**MRM3 – Mitochondrial rRNA methyltransferase 3 in Chlorocebus sabaeus [A0A0D9RP36]**

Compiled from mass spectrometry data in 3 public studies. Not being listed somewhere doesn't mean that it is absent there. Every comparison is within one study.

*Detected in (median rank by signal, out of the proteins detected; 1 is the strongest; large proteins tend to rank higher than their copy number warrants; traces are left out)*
- COS-7 cells  #1000 of 7900 (1 study)
- Vero E6 cells  #2000 of 5100 (2 studies, 660 to 3400)
- Vero E6 cells (Chlorocebus sabaeus with Severe acute respiratory syndrome coronavirus 2)  #2100 of 5200 (2 studies, 770 to 3400)